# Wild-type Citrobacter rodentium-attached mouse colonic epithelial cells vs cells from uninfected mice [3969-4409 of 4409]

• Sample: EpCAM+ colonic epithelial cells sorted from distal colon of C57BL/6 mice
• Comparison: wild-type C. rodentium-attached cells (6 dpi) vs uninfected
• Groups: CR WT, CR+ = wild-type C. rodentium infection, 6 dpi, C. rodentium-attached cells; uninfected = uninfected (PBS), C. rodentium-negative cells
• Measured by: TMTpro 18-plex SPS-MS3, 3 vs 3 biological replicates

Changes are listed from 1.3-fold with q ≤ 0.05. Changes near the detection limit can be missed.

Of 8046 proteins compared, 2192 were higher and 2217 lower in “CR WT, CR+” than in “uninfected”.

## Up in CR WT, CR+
Gene	Matched species	Fold	Same direction in
Ubtf	Mus musculus	1.4-fold	3/3
Jade3	Mus musculus	1.4-fold	3/3
Kat6a	Mus musculus	1.4-fold	3/3
Hoxa13	Mus musculus	1.4-fold	3/3
Tnik	Mus musculus	1.4-fold	3/3
Irs1	Mus musculus	1.4-fold	3/3
Emd	Mus musculus	1.4-fold	3/3
Capza1	Mus musculus	1.4-fold	3/3
Jmjd8	Mus musculus	1.4-fold	3/3
Tlr1	Mus musculus	1.4-fold	3/3
Lnpk	Mus musculus	1.4-fold	3/3
Pigs	Mus musculus	1.4-fold	3/3
Ddx31	Mus musculus	1.4-fold	3/3
Ipo5	Mus musculus	1.4-fold	3/3
Mavs	Mus musculus	1.4-fold	3/3
Bet1	Mus musculus	1.4-fold	3/3
Atp9b	Mus musculus	1.4-fold	3/3
Mob4	Mus musculus	1.4-fold	3/3
Alas1	Mus musculus	1.4-fold	3/3
Psme4	Mus musculus	1.4-fold	3/3
Ino80	Mus musculus	1.4-fold	3/3
Stx8	Mus musculus	1.4-fold	3/3
Thoc1	Mus musculus	1.4-fold	3/3
Med10	Mus musculus	1.4-fold	3/3
Rab3d	Mus musculus	1.4-fold	3/3
Cpsf2	Mus musculus	1.4-fold	3/3
Safb2	Mus musculus	1.4-fold	3/3
Mipep	Mus musculus	1.4-fold	3/3
Med16	Mus musculus	1.4-fold	3/3
Met	Mus musculus	1.4-fold	3/3
Pip4p2	Mus musculus	1.4-fold	3/3
Calr	Mus musculus	1.4-fold	3/3
Kmt2d	Mus musculus	1.4-fold	3/3
Smarcc2	Mus musculus	1.4-fold	3/3
St8sia5	Mus musculus	1.4-fold	3/3
Ddx20	Mus musculus	1.4-fold	3/3
Yars2	Mus musculus	1.4-fold	3/3
Sptbn1	Mus musculus	1.4-fold	3/3
St14	Mus musculus	1.4-fold	3/3
Cox10	Mus musculus	1.4-fold	3/3
Mcat	Mus musculus	1.4-fold	3/3
Ext2	Mus musculus	1.4-fold	3/3
Ints2	Mus musculus	1.4-fold	3/3
Reep4	Mus musculus	1.4-fold	3/3
Ddx10	Mus musculus	1.4-fold	3/3
Eif2a	Mus musculus	1.4-fold	3/3
Dsc2	Mus musculus	1.4-fold	3/3
Cdc5l	Mus musculus	1.4-fold	3/3
Zc3h4	Mus musculus	1.4-fold	3/3
Kmt5b	Mus musculus	1.4-fold	3/3
Hells	Mus musculus	1.4-fold	3/3
Gna14	Mus musculus	1.4-fold	3/3
Mfsd14b	Mus musculus	1.4-fold	3/3
Cluh	Mus musculus	1.4-fold	3/3
Dhx8	Mus musculus	1.4-fold	3/3
Nipbl	Mus musculus	1.4-fold	3/3
Dhrs13	Mus musculus	1.4-fold	3/3
Pisd	Mus musculus	1.4-fold	3/3
Metap2	Mus musculus	1.4-fold	3/3
Strip1	Mus musculus	1.4-fold	3/3
Tmpo	Mus musculus	1.4-fold	3/3
Kdm3b	Mus musculus	1.4-fold	3/3
Med13	Mus musculus	1.4-fold	3/3
Eif3m	Mus musculus	1.4-fold	3/3
Brd4	Mus musculus	1.3-fold	3/3
Mcfd2	Mus musculus	1.3-fold	3/3
Naa50	Mus musculus	1.3-fold	3/3
St7	Mus musculus	1.3-fold	3/3
Rfc5	Mus musculus	1.3-fold	3/3
Ehmt1	Mus musculus	1.3-fold	3/3
Ppwd1	Mus musculus	1.3-fold	3/3
Rbm15	Mus musculus	1.3-fold	3/3
Card11	Mus musculus	1.3-fold	3/3
Capza2	Mus musculus	1.3-fold	3/3
Gatad2b	Mus musculus	1.3-fold	3/3
Recql	Mus musculus	1.3-fold	3/3
Tmem59	Mus musculus	1.3-fold	3/3
Vma12	Mus musculus	1.3-fold	3/3
Dnajb9	Mus musculus	1.3-fold	3/3
Fzr1	Mus musculus	1.3-fold	3/3
Wiz	Mus musculus	1.3-fold	3/3
Ggcx	Mus musculus	1.3-fold	3/3
Cdk13	Mus musculus	1.3-fold	3/3
Scp2	Mus musculus	1.3-fold	3/3
Saysd1	Mus musculus	1.3-fold	3/3
Ints15	Mus musculus	1.3-fold	3/3
Ints6	Mus musculus	1.3-fold	3/3
Pgap1	Mus musculus	1.3-fold	3/3
Micall2	Mus musculus	1.3-fold	3/3
Setd2	Mus musculus	1.3-fold	3/3
Adpgk	Mus musculus	1.3-fold	3/3
Zw10	Mus musculus	1.3-fold	3/3
Sppl3	Mus musculus	1.3-fold	3/3
Arl6ip4	Mus musculus	1.3-fold	3/3
Pomt1	Mus musculus	1.3-fold	3/3
Atp11c	Mus musculus	1.3-fold	3/3
Ints8	Mus musculus	1.3-fold	3/3
Lnpep	Mus musculus	1.3-fold	3/3
H2-T23	Mus musculus	1.3-fold	3/3
Itgb1	Mus musculus	1.3-fold	3/3
Plekhh3	Mus musculus	1.3-fold	3/3
Xab2	Mus musculus	1.3-fold	3/3
Sptlc2	Mus musculus	1.3-fold	3/3
Chd9	Mus musculus	1.3-fold	3/3
Tmf1	Mus musculus	1.3-fold	3/3
Trip12	Mus musculus	1.3-fold	3/3
Mgat1	Mus musculus	1.3-fold	3/3
Zcchc9	Mus musculus	1.3-fold	3/3
RTRAF	Mus musculus	1.3-fold	3/3
ROD_32211	Citrobacter rodentium	1.3-fold	3/3
Dhx29	Mus musculus	1.3-fold	3/3
Top1	Mus musculus	1.3-fold	3/3
Ngrn	Mus musculus	1.3-fold	3/3
L1cam	Mus musculus	1.3-fold	3/3
Tmem62	Mus musculus	1.3-fold	3/3
Pold3	Mus musculus	1.3-fold	3/3
Stag1	Mus musculus	1.3-fold	3/3
Ptpn1	Mus musculus	1.3-fold	3/3
Etv6	Mus musculus	1.3-fold	3/3
Cdca8	Mus musculus	1.3-fold	3/3
Tent4b	Mus musculus	1.3-fold	3/3
Atxn10	Mus musculus	1.3-fold	3/3
Tmem115	Mus musculus	1.3-fold	3/3
Hsd17b12	Mus musculus	1.3-fold	3/3
Tysnd1	Mus musculus	1.3-fold	3/3
Arid2	Mus musculus	1.3-fold	3/3
Cep131	Mus musculus	1.3-fold	3/3
LRWD1	Mus musculus	1.3-fold	3/3
Rhbdf2	Mus musculus	1.3-fold	3/3
Rpp25l	Mus musculus	1.3-fold	3/3
Mospd1	Mus musculus	1.3-fold	3/3
Fam193a	Mus musculus	1.3-fold	3/3
Mbd2	Mus musculus	1.3-fold	3/3
Mrm2	Mus musculus	1.3-fold	3/3
Clp1	Mus musculus	1.3-fold	3/3
Chfr	Mus musculus	1.3-fold	3/3
Atp2a2	Mus musculus	1.3-fold	3/3
Ints14	Mus musculus	1.3-fold	3/3
Gxylt1	Mus musculus	1.3-fold	3/3
Ep400	Mus musculus	1.3-fold	3/3
Spcs2	Mus musculus	1.3-fold	3/3
Sema4a	Mus musculus	1.3-fold	3/3
Rps5	Mus musculus	1.3-fold	3/3
Ttc17	Mus musculus	1.3-fold	3/3
Med20	Mus musculus	1.3-fold	3/3
Tm9sf4	Mus musculus	1.3-fold	3/3
Usp36	Mus musculus	1.3-fold	3/3
Rint1	Mus musculus	1.3-fold	3/3
Tcf25	Mus musculus	1.3-fold	3/3
Bet1l	Mus musculus	1.3-fold	3/3
Ppie	Mus musculus	1.3-fold	3/3
Med6	Mus musculus	1.3-fold	3/3
Kdm6a	Mus musculus	1.3-fold	3/3
Bcap29	Mus musculus	1.3-fold	3/3
Bmpr1a	Mus musculus	1.3-fold	3/3
Zdhhc3	Mus musculus	1.3-fold	3/3
Tfb2m	Mus musculus	1.3-fold	3/3
Coa8	Mus musculus	1.3-fold	3/3
Sltm	Mus musculus	1.3-fold	3/3
Atxn7	Mus musculus	1.3-fold	3/3
Kiaa1328	Mus musculus	1.3-fold	3/3
Exosc4	Mus musculus	1.3-fold	3/3
Picalm	Mus musculus	1.3-fold	3/3
Sf3b1	Mus musculus	1.3-fold	3/3
Ttyh3	Mus musculus	1.3-fold	3/3
Top1mt	Mus musculus	1.3-fold	3/3
Piga	Mus musculus	1.3-fold	3/3
Rap1b	Mus musculus	1.3-fold	3/3
Bccip	Mus musculus	1.3-fold	3/3
Wdr83	Mus musculus	1.3-fold	3/3
Orc2	Mus musculus	1.3-fold	3/3
Jup	Mus musculus	1.3-fold	3/3
Utp11	Mus musculus	1.3-fold	3/3
Rpsa	Mus musculus	1.3-fold	3/3
Cherp	Mus musculus	1.3-fold	3/3
Jmjd1c	Mus musculus	1.3-fold	3/3
Sf3b4	Mus musculus	1.3-fold	3/3
Phc2	Mus musculus	1.3-fold	3/3
Galnt6	Mus musculus	1.3-fold	3/3
Plrg1	Mus musculus	1.3-fold	3/3
Ubn2	Mus musculus	1.3-fold	3/3
Emc7	Mus musculus	1.3-fold	3/3
Dhx30	Mus musculus	1.3-fold	3/3
Prpf19	Mus musculus	1.3-fold	3/3
Ik	Mus musculus	1.3-fold	3/3
Ube2i	Mus musculus	1.3-fold	3/3
Scamp3	Mus musculus	1.3-fold	3/3
Cdk5rap2	Mus musculus	1.3-fold	3/3
Bcap31	Mus musculus	1.3-fold	3/3
Cers6	Mus musculus	1.3-fold	3/3
Tmem135	Mus musculus	1.3-fold	3/3
Cd2bp2	Mus musculus	1.3-fold	3/3
Lman1	Mus musculus	1.3-fold	3/3
Rlim	Mus musculus	1.3-fold	3/3
Setdb1	Mus musculus	1.3-fold	3/3
Yeats4	Mus musculus	1.3-fold	3/3
Rbbp5	Mus musculus	1.3-fold	3/3
Pigh	Mus musculus	1.3-fold	3/3
Polr2a	Mus musculus	1.3-fold	3/3
Mtrex	Mus musculus	1.3-fold	3/3
Yme1l1	Mus musculus	1.3-fold	3/3
Taf5	Mus musculus	1.3-fold	3/3
Aplp2	Mus musculus	1.3-fold	3/3
Sdf2	Mus musculus	1.3-fold	3/3
Ankle2	Mus musculus	1.3-fold	3/3
Ubn1	Mus musculus	1.3-fold	3/3
Brwd1	Mus musculus	1.3-fold	3/3
Med21	Mus musculus	1.3-fold	3/3

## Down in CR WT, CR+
Gene name	Fold	Same direction in
Eci2	1.4-fold	3/3
Cyb5r3	1.4-fold	3/3
Cox7a2	1.4-fold	3/3
Arpc5l	1.4-fold	3/3
Axin1	1.4-fold	3/3
Adgrg7	1.4-fold	3/3
Chmp4b	1.4-fold	3/3
Nt5c1a	1.4-fold	3/3
Trappc13	1.4-fold	3/3
Sco2	1.4-fold	3/3
Gne	1.4-fold	3/3
Rassf7	1.4-fold	3/3
Mpv17l	1.4-fold	3/3
Copa	1.4-fold	3/3
Arhgef5	1.4-fold	3/3
Hdac4	1.4-fold	3/3
Slc49a3	1.4-fold	3/3
Mtmr2	1.4-fold	3/3
Cmtr1	1.4-fold	3/3
Saraf	1.4-fold	3/3
Mlkl	1.4-fold	3/3
Dnaja2	1.4-fold	3/3
Psmb5	1.4-fold	3/3
Lgalsl	1.4-fold	3/3
Atp6v1c1	1.4-fold	3/3
Chp1	1.4-fold	3/3
Got2	1.4-fold	3/3
Hsd11b2	1.4-fold	3/3
Sirt4	1.4-fold	3/3
Optn	1.4-fold	3/3
Chmp6	1.4-fold	3/3
Rictor	1.4-fold	3/3
Dcaf7	1.4-fold	3/3
Elf4	1.4-fold	3/3
Cpne3	1.4-fold	3/3
Ssb	1.4-fold	3/3
Pex19	1.4-fold	3/3
Ablim1	1.4-fold	3/3
Slc23a2	1.4-fold	3/3
Prkce	1.4-fold	3/3
Trappc6b	1.4-fold	3/3
Rabggta	1.4-fold	3/3
Rabgap1l	1.4-fold	3/3
Itch	1.4-fold	3/3
Mcu	1.4-fold	3/3
Fbxo3	1.4-fold	3/3
Ptpn11	1.4-fold	3/3
Gcsh	1.4-fold	3/3
Oga	1.4-fold	3/3
Clec18a	1.4-fold	3/3
Ston2	1.4-fold	3/3
Elf1	1.4-fold	3/3
Cox15	1.4-fold	3/3
Ptprj	1.4-fold	3/3
Tgfbi	1.4-fold	3/3
Phb1	1.4-fold	3/3
Hnrnpa0	1.4-fold	3/3
Chmp2a	1.4-fold	3/3
Atp5mf	1.4-fold	3/3
Prkra	1.4-fold	3/3
Slc11a2	1.4-fold	3/3
Znf865	1.4-fold	3/3
Ccsap	1.4-fold	3/3
Dennd3	1.4-fold	3/3
Entpd8	1.4-fold	3/3
Vps36	1.4-fold	3/3
Uqcrc1	1.4-fold	3/3
Nr3c2	1.4-fold	3/3
Arf5	1.4-fold	3/3
Hexim1	1.4-fold	3/3
Dmac2l	1.4-fold	3/3
Isoc2a	1.4-fold	3/3
Pnpla8	1.4-fold	3/3
Shq1	1.4-fold	3/3
Itih5	1.4-fold	3/3
Mmab	1.4-fold	3/3
Igkv12-41	1.4-fold	3/3
Vps11	1.4-fold	3/3
Nrm	1.4-fold	3/3
Lemd2	1.4-fold	3/3
Smcr8	1.4-fold	3/3
Hnrnpd	1.4-fold	3/3
Ndufab1	1.4-fold	3/3
Myo7b	1.4-fold	3/3
Echdc1	1.4-fold	3/3
Ech1	1.4-fold	3/3
Abcd4	1.4-fold	3/3
Slc22a23	1.3-fold	3/3
Dyrk1a	1.3-fold	3/3
Fdx1	1.3-fold	3/3
Cops5	1.3-fold	3/3
Tbck	1.3-fold	3/3
Myl6	1.3-fold	3/3
Rbm12	1.3-fold	3/3
Ces1e	1.3-fold	3/3
Epb41l4b	1.3-fold	3/3
Rngtt	1.3-fold	3/3
Abcc10	1.3-fold	3/3
Tyk2	1.3-fold	3/3
Anxa4	1.3-fold	3/3
Pet100	1.3-fold	3/3
Ankrd27	1.3-fold	3/3
Fbxl20	1.3-fold	3/3
Atp6v1f	1.3-fold	3/3
Csnk1a1	1.3-fold	3/3
Chmp3	1.3-fold	3/3
Gsta1	1.3-fold	3/3
Coq5	1.3-fold	3/3
Cldn4	1.3-fold	3/3
Lrsam1	1.3-fold	3/3
Znhit2	1.3-fold	3/3
Hnrnpl	1.3-fold	3/3
Dgat1	1.3-fold	3/3
Comtd1	1.3-fold	3/3
Chid1	1.3-fold	3/3
Slc25a32	1.3-fold	3/3
Eefsec	1.3-fold	3/3
Napg	1.3-fold	3/3
Mkrn2	1.3-fold	3/3
Lin7c	1.3-fold	3/3
Ppip5k2	1.3-fold	3/3
Lonp1	1.3-fold	3/3
Ptpn23	1.3-fold	3/3
Pdlim2	1.3-fold	3/3
Ube2k	1.3-fold	3/3
Acad9	1.3-fold	3/3
Sco1	1.3-fold	3/3
Bcs1l	1.3-fold	3/3
Atm	1.3-fold	3/3
Mtx1	1.3-fold	3/3
Smad1	1.3-fold	3/3
Aars1	1.3-fold	3/3
Cds2	1.3-fold	3/3
Mff	1.3-fold	3/3
Ntpcr	1.3-fold	3/3
Poc5	1.3-fold	3/3
Mapk13	1.3-fold	3/3
Fam135a	1.3-fold	3/3
Camk2d	1.3-fold	3/3
Coq3	1.3-fold	3/3
Mrtfb	1.3-fold	3/3
Atp8a2	1.3-fold	3/3
Tpt1	1.3-fold	3/3
Rala	1.3-fold	3/3
Dock8	1.3-fold	3/3
Gnai3	1.3-fold	3/3
Chmp7	1.3-fold	3/3
Kcmf1	1.3-fold	3/3
Cbx3	1.3-fold	3/3
B3GNT2	1.3-fold	3/3
Ubqln4	1.3-fold	3/3
Pnpla7	1.3-fold	3/3
Cars2	1.3-fold	3/3
Xpo1	1.3-fold	3/3
Coro2a	1.3-fold	3/3
Trim31	1.3-fold	3/3
Cope	1.3-fold	3/3
Acsf3	1.3-fold	3/3
Macir	1.3-fold	3/3
Actr10	1.3-fold	3/3
Pik3ca	1.3-fold	3/3
Ccdc186	1.3-fold	3/3
Eif2s1	1.3-fold	3/3
Vps39	1.3-fold	3/3
Ccdc127	1.3-fold	3/3
Oxld1	1.3-fold	3/3
Wdfy3	1.3-fold	3/3
Rbm33	1.3-fold	3/3
Q8VE95	1.3-fold	3/3
Anks1a	1.3-fold	3/3
Nhsl3	1.3-fold	3/3
Efnb2	1.3-fold	3/3
Ubr4	1.3-fold	3/3
Cgrrf1	1.3-fold	3/3
Hp1bp3	1.3-fold	3/3
Hccs	1.3-fold	3/3
Parva	1.3-fold	3/3
Abcg2	1.3-fold	3/3
Pan3	1.3-fold	3/3
Coq6	1.3-fold	3/3
Parp10	1.3-fold	3/3
Get3	1.3-fold	3/3
Tsnax	1.3-fold	3/3
Dapp1	1.3-fold	3/3
Dennd2d	1.3-fold	3/3
Ass1	1.3-fold	3/3
Mien1	1.3-fold	3/3
Kars1	1.3-fold	3/3
Tmem19	1.3-fold	3/3
Ppp1r8	1.3-fold	3/3
Srsf3	1.3-fold	3/3
Clstn1	1.3-fold	3/3
Arl6ip6	1.3-fold	3/3
Nploc4	1.3-fold	3/3
Rabgef1	1.3-fold	3/3
Ttc22	1.3-fold	3/3
Uba6	1.3-fold	3/3
Atp6v1h	1.3-fold	3/3
Ppme1	1.3-fold	3/3
Rraga	1.3-fold	3/3
Iqgap1	1.3-fold	3/3
Atad3a	1.3-fold	3/3
Agpat1	1.3-fold	3/3
Chchd6	1.3-fold	3/3
Nf1	1.3-fold	3/3
Taok3	1.3-fold	3/3
Cnbp	1.3-fold	3/3
Dhcr7	1.3-fold	3/3
Umps	1.3-fold	3/3
Srp14	1.3-fold	3/3
Brap	1.3-fold	3/3
Pard3b	1.3-fold	3/3
Frg1	1.3-fold	3/3
Tep1	1.3-fold	3/3
Atg12	1.3-fold	3/3
Nf2	1.3-fold	3/3
Rplp0	1.3-fold	3/3
Pym1	1.3-fold	3/3
Rabep2	1.3-fold	3/3
Dctn5	1.3-fold	3/3
Tmem11	1.3-fold	3/3
Tut7	1.3-fold	3/3
Pfdn2	1.3-fold	3/3
Nmt1	1.3-fold	3/3
Madd	1.3-fold	3/3
Acp2	1.3-fold	3/3
Nudt8	1.3-fold	3/3
Cdipt	1.3-fold	3/3
Ap4e1	1.3-fold	3/3
Kif1c	1.3-fold	3/3
Opa1	1.3-fold	3/3
Vps45	1.3-fold	3/3
Ptpmt1	1.3-fold	3/3